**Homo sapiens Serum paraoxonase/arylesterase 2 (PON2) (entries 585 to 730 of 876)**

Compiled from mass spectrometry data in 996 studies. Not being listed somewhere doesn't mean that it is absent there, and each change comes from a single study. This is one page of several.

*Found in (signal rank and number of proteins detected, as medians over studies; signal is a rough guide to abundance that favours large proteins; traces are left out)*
iPSC-derived retinal pigment epithelium	#4500 of 7600 (1 study)
SD-1 cells	#3900 of 5700 (1 study)
OCI-AML5 cells	#4000 of 5900 (1 study)
JJN-3 cells	#4800 of 8400 (1 study)
NB4 cells	#4000 of 6000 (1 study)
hESC-derived organoids	#4400 of 7200 (1 study)
kidney cortex	#4100 of 6200 (1 study)
pancreatic neuroendocrine neoplasm	#4500 of 7000 (1 study)
bone marrow plasma cells	#4100 of 5900 (1 study)
leukemic stem/progenitor cells	#4700 of 7800 (1 study)
OCI-AML2 cells	#4200 of 6100 (1 study)
tumor	#4300 of 6200 (1 study)
GP2d cells	#4300 of 6200 (1 study)
fibroblasts (Homo sapiens with Murine respirovirus)	#5000 of 7300 (1 study)
KBM-7 cells	#5200 of 7500 (1 study)
MD55A3 cells	#5300 of 7700 (1 study)

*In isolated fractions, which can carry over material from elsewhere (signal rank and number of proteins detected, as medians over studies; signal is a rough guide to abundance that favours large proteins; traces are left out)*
Caco-2 cells, membranes	#64 of 2600 (1 study)
lung adenocarcinoma cell lines, membranes	#130 of 2200 (1 study)
PC-3 cells, membranes	#210 of 4600 (1 study)
SK-BR-3 cells, membranes	#160 of 2500 (1 study)
SK-N-AS cells, plasma membrane	#220 of 4400 (1 study)
retinal pigment epithelium, mitochondria-enriched fraction	#290 of 4100 (1 study)
NB-EBC1 cells, plasma membrane	#380 of 5000 (1 study)
brain microvessels, microvessels	#220 of 1600 (1 study)
A549 cells, early endosomes (Homo sapiens with Influenza A virus)	#550 of 7400 (1 study)
cerebral cortex, microvessels	#510 of 6100 (1 study)
glioblastoma cells, mitochondria-associated membranes	#570 of 7500 (1 study)
A549 cells, late endosomes (Homo sapiens with Influenza A virus)	#590 of 7200 (1 study)
MRC-5 cells, membranes	#370 of 2800 (1 study)
NBL-S cells, plasma membrane	#500 of 4800 (1 study)
ascites, extracellular vesicles	#410 of 2900 (1 study)
HepG2 cells, mitochondria	#310 of 1700 (1 study)
spinal cord, synaptoneurosomes	#570 of 5500 (1 study)
Kelly cells, plasma membrane	#450 of 3400 (1 study)
HEK293 cells, exported nanoparticle-condensate complexes	#390 of 2500 (1 study)
brain white matter, myelin	#530 of 4600 (1 study)
SH-SY5Y cells, plasma membrane	#540 of 4600 (1 study)
adipocytes, extracellular vesicles	#240 of 920 (1 study)
myoblasts, membranes	#450 of 3000 (1 study)
HCT116 cells, mitochondria	#440 of 2700 (1 study)
rhabdomyosarcoma cells, membranes	#590 of 4500 (1 study)
DOK cells, migrasomes	#430 of 2300 (1 study)
MCF-12F cells, mitochondria	#420 of 2100 (1 study)
virions (Zaire ebolavirus with Homo sapiens)	#530 of 3300 (1 study)
N/TERT keratinocytes, cell surface	#500 of 2800 (1 study)
fibroblasts, mitochondria	#460 of 2300 (1 study)
liver, microsomes	#630 of 3800 (1 study)
HEK293 cells, soluble fraction	#700 of 4300 (1 study)
SH-SY5Y cells, extracellular neuromelanin-like granules	#480 of 1900 (1 study)
PNT2 cells, membranes	#650 of 3000 (1 study)
neuroblastoma xenograft, plasma membrane	#790 of 4400 (1 study)
MM.1S cells, cell surface	#640 of 2900 (1 study)
U2OS cells, mitochondrial membranes	#880 of 3600 (1 study)
liver, low-speed pellet	#890 of 3600 (1 study)
kidney organoids, cellular fraction	#960 of 4100 (1 study)
HEK293F cells, microsomes	#920 of 3500 (1 study)
SHEP21N cells, membranes	#890 of 3200 (1 study)
HEK293F cells, cytoplasm	#1200 of 5700 (1 study)
metastatic melanoma tissue, extracellular vesicles	#1200 of 6000 (1 study)
fibroblasts, mitochondria-enriched membranes	#890 of 3100 (1 study)
angular gyrus, Sarkosyl-soluble fraction	#1100 of 4000 (1 study)
IMR-90 cells, soluble fraction	#1500 of 7100 (1 study)
retina, RIPA buffer extract	#1200 of 4600 (1 study)
HCT116 cells, membranes	#1100 of 3800 (1 study)
fibroblasts, organelles	#1600 of 6700 (1 study)
foreskin fibroblasts, cytoplasm	#1500 of 5900 (1 study)
fibroblasts, nucleus (Homo sapiens with Murine respirovirus)	#1600 of 6600 (1 study)
fibroblasts, nucleus	#1700 of 6600 (1 study)
fibroblasts, organelles (Homo sapiens with Murine respirovirus)	#1800 of 6700 (1 study)

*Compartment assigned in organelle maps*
endoplasmic reticulum	Flp-In 293 cells, MRC-5 cells, fibroblasts, HFFF2 cells, liver, HEK293 cells, SGBS adipocytes, THP-1 cells, CFBE41o- cells, A549 cells

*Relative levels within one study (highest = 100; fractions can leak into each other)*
biliary tract cancer cell lines 100, kidney cancer cell lines 77, central nervous system cancer cell lines 72, liver cancer cell lines 70, down to haematopoietic and lymphoid cancer cell lines 12
HBMEC/ciB cells crude membranes 100, HBMEC/ciB cells plasma membrane 60, hCMEC/D3 cells crude membranes 53, hCMEC/D3 cells plasma membrane 36
SK-BR-3 cells 100, HCC1569 cells 69, BT-549 cells 57, LCC2 cells 52, down to MCF7 cells 29
SUM185PE cells 100, MDA-MB-453 cells 85, BT-549 cells 70, HCC2157 cells 64, down to HCC1937 cells 50
hepatocytes 100, hepatic stellate cells 38, liver sinusoidal endothelial cells 25, Kupffer cells 9
hepatocytes 100, hepatic stellate cells 6
foreskin fibroblasts 100, embryoid bodies 68, embryonic stem cells 48
A-498 cells 100, ACHN cells 74, Caki-2 cells 58, ECRF24 cells 34, down to Caki-1 cells 26
EBV B lymphoblastoid cells cell surface 100, SEM cells cell surface 41, RS4;11 cells cell surface 17
SK-MEL-3 cells 100, SH-4 cells 74, G-361 cells 63, RPMI-7951 cells 29, down to A375 cells 15
MOLT-16 cells 100, PEER cells 89, BE-13 cells 71, SEM cells 61, down to MOLT-4 cells 6
SU.86.86 cells 100, TT cells 92, KYSE-270 cells 61
foreskin fibroblasts 100, 2102Ep cells 40, embryonic stem cells 37
Caco-2 cells membranes 100, SK-BR-3 cells membranes 44, PNT2 cells membranes 15
MKN cells 100, NUGC cells 45
HUVEC 100, iPSC-derived endothelial cells 90, induced pluripotent stem cells 16
SK-N-AS cells 100, HEK293T cells 65, CAL-33 cells 48, Jurkat cells 20
RPE1 cells 100, U2OS cells 84, HCT116 cells 48, HEK293T cells 28
PLC/PRF/5 cells 100, Huh7 cells 34, HepG2 cells 28, Hep3B cells 23, down to PH5CH hepatocytes 8
SK-MEL-2 cells 100, BLM cells 64, NCI-H1975 cells 47, NCI-H2030 cells 43, down to K562 cells 15
AsPC-1 cells 100, Panc 10.05 cells 67, HPAC cells 56, PANC-1 cells 37, down to MIA PaCa-2 cells 11
A549 cells 100, GAMG cells 56, HepG2 cells 52, LNCaP cells 36, down to Jurkat cells 1
PLC/PRF/5 cells 100, Huh7 cells 35, HepG2 cells 28, Hep3B cells 23, down to PH5CH cells 8
astrocytes 100, GIN31 cells 93, GIN8 cells 54, GIN28 cells 41
GIN31 cells membranes 100, astrocytes membranes 78, GIN8 cells membranes 59, GIN28 cells membranes 36
KURAMOCHI cells 100, CaOV3 cells 68, IGROV1 cells 19, NIH:OVCAR-3 cells 19, down to A2780 cells 3
MCF-12F cells mitochondria 100, T47D cells mitochondria 2
fractions of HEK293T cells: REEP5-positive ER membrane vesicles 100, microsomes 16, whole 8

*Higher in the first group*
6 Gy irradiation (48 h) vs untreated, in PBRM1 knockout cells, in human 1BR3-hTERT immortalized fibroblasts: 1.5x (n=2)
dexamethasone (1 µM, 48 h) vs untreated, in human A549 lung adenocarcinoma cells: 1.9x (n=4)
SARS-CoV-2 infection (24 h) vs mock, in human A549-ACE2 cells: 1.5x (n=4)
doxycycline-induced EWSR1-FLI1 knockdown vs untreated, in human A673 Ewing sarcoma cells with doxycycline-inducible EWSR1-FLI1 shRNA: 1.8x (n=3)
adrenocortical tumour vs normal adrenal tissue, in adrenal gland tissue from children: 1.7x (n=32)
osteogenic induction for 14 days vs growth medium (day 0), mock control cells, in human ASC/TERT1 adipose-derived mesenchymal stem cells carrying an empty vector: 1.5x (n=3)
adipogenic differentiation (14 days) vs undifferentiated, in human bone marrow-derived mesenchymal stromal cells expanded in culture: 2.1x (n=5)
development group (neonates and infants) vs children and adults, in brain microvessels isolated from post-mortem human cortex: 1.8x (n=10)
day 25 vs day 0 of differentiation, in human cerebral organoids derived from stem cells: 2.7x (n=4)
day 43 vs day 0 of differentiation, in human cerebral organoids derived from stem cells: 2.2x (n=4)
day 70 vs day 0 of differentiation, in human cerebral organoids derived from stem cells: 1.9x (n=4)
day 120 vs day 0 of differentiation, in human cerebral organoids derived from stem cells: 1.8x (n=4)
doxycycline-induced EWSR1-FLI1 knockdown vs untreated, in human CHLA-10 Ewing sarcoma cells with doxycycline-inducible EWSR1-FLI1 shRNA: 1.5x (n=3)
primary colorectal cancer tumour vs normal colon tissue, in formalin-fixed paraffin-embedded tissue from colorectal cancer patients: 1.7x (n=16)
primary colorectal carcinoma vs normal adjacent mucosa, in colon tissue of patients with metastatic colorectal cancer: 3.4x (n=4)
cortical organoids (IDMA medium) vs undifferentiated iPSCs, in 10-week cortical organoids differentiated from human induced pluripotent stem cells vs human induced pluripotent stem cells (UCLiOO017-A-1 line): 2.8x (n=3)
cortical organoids (BrainPhys medium) vs undifferentiated iPSCs, in 10-week cortical organoids differentiated from human induced pluripotent stem cells vs human induced pluripotent stem cells (UCLiOO017-A-1 line): 3.7x (n=3)
Torin plus ATR inhibitor vs Torin alone, in cultured human cells (FamC set): 1.3x (n=4)
60 days of differentiation vs undifferentiated stem cells, in human neocortex-derived neuroepithelial stem cell cultures: 2.2x (n=3)
120 days of differentiation vs undifferentiated stem cells, in human neocortex-derived neuroepithelial stem cell cultures: 1.8x (n=2)
rosiglitazone vs solvent control, in adipocytes differentiated in culture from stromal vascular fraction cells of human subcutaneous adipose tissue: 1.5x (n=7)
embryoid bodies vs iPSCs, in embryoid bodies differentiated from human hi12 iPSCs vs human hi12 induced pluripotent stem cells: 1.7x (n=3)
embryoid body differentiation vs undifferentiated stem cells, in embryoid bodies differentiated from human H9 embryonic stem cells vs human H9 embryonic stem cells: 1.4x (n=3)
embryoid body differentiation vs undifferentiated stem cells, in embryoid bodies differentiated from human HS980 embryonic stem cells vs human HS980 embryonic stem cells: 1.4x (n=3)
doxycycline-induced EWSR1-FLI1 knockdown vs untreated, in human EW-1 Ewing sarcoma cells with doxycycline-inducible EWSR1-FLI1 shRNA: 1.5x (n=3)
doxycycline-induced EWSR1-FLI1 knockdown vs untreated, in human EW-7 Ewing sarcoma cells with doxycycline-inducible EWSR1-FLI1 shRNA: 1.7x (n=3)
neoplastic parenchyma vs histologically healthy acinar parenchyma, in microdissected parenchymal regions of pancreas from pancreatic ductal adenocarcinoma patients: 2.5x (n=9)
10 uM niclosamide vs DMSO, in human foreskin fibroblasts (HFF): 2x (n=3, technical repeats)
YRDC knockdown vs control knockdown, both in high threonine medium, in human GSC456 glioblastoma stem cells: 1.5x (n=4)
hydrocortisone (2.75 µM, 48 h) vs vehicle, in human H1944 lung adenocarcinoma cells grown after hormone deprivation: 2x (n=3)
IFNγ vs untreated, in human HAP1 wild-type cells: 1.5x (n=3)
CSC-enriched spheroids in serum-free 3D culture vs adherent parental cells in serum-containing medium, in human HCT116 colorectal cancer cells: 13x (n=3)
MRPS27 knockout vs wild type, in human HEK293 cells: 1.8x (n=4)
ATP5F1B knockout vs wild type, in human HEK293 cells: 1.8x (n=3)
chronic heat stress 39 °C for 4 days vs 37 °C, wild type, in human HEK293T cells: 2x (n=3)
chronic heat stress 39 °C for 4 days vs 37 °C, Hsp90α knockout, in human HEK293T cells: 2.1x (n=3)
chronic heat stress 39 °C for 4 days vs 37 °C, Hsp90β knockout, in human HEK293T cells: 2.4x (n=3)
LYSET knockout vs wild type, in lysosomes purified from human HEK293T cells: 1.7x (n=3)
HCMV infection (48 h) vs mock, in ZAP knockout cells, in human HFF-1 foreskin fibroblasts: 1.6x (n=4)
RSL3 vs vehicle (DMSO), in human HT-1080 fibrosarcoma cells: 1.3x (n=3)
PSTK knockout vs wild type, in human HT-1080 cells: 1.5x (n=5)
ionizing radiation-induced senescence vs proliferating cells, in human hTERT RPE-1 retinal pigment epithelial cells: 2.2x (n=4)
replicative senescent vs proliferative, in NP-40-insoluble fraction of human IMR90 lung fibroblasts: 1.7x (n=4)
replicative senescent vs proliferative, both ATP-supplemented, in NP-40-insoluble fraction of human IMR90 lung fibroblasts: 1.5x (n=4)
replicative senescent vs proliferative, in total lysate of human IMR90 lung fibroblasts: 1.5x (n=4)
induced hepatocytes vs iPSCs, both control, in induced hepatocytes differentiated from human iPSCs in culture vs human induced pluripotent stem cells: 6.6x (n=5)
day 1 vs day 0 of neuronal differentiation, in H9 human embryonic stem cells differentiating into induced neurons by NGN2 induction: 2.7x (n=2)
day 2 vs day 0 of neuronal differentiation, in H9 human embryonic stem cells differentiating into induced neurons by NGN2 induction: 3.3x (n=2)